## Compounds identified in dissolved organic matter from Curaçao coral reef seawater

Seawater was collected over a coral reef off Curaçao. Its dissolved organic matter was concentrated by solid-phase extraction on PPL resin and analysed by non-targeted LC-MS/MS. Compounds were named by matching their fragment spectra to reference libraries, so only a small share of the dissolved organic matter, which is mostly uncharacterized, receives a name.

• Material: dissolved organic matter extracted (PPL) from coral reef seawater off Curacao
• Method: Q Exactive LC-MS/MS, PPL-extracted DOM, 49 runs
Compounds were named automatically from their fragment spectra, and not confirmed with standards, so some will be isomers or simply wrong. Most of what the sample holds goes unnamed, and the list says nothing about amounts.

| compound | runs found in |
| --- | --- |
| DEET | 48/49 |
| Ethyl 3-(N-butylacetamido)propionate | 48/49 |
| Loliolide | 47/49 |
| Dihydroactinidiolide | 42/49 |
| 1,4a-Dimethyl-9-oxo-7-propan-2-yl-3,4,10,10a-tetrahydro-2H-phenanthrene-1-carboxylic acid | 24/49 |
| Methyl N-acetyl-beta-D-glucosaminide | 8/49 |
| Icaridin acid | 6/49 |
| Irgarol | 4/49 |

Loliolide and dihydroactinidiolide are breakdown products of carotenoids, consistent with input from algae and other photosynthetic organisms. Many of the other matches are human-made, including the insect repellents DEET, IR3535 and an icaridin metabolite, and the antifouling herbicide Irgarol, which points to coastal human inputs.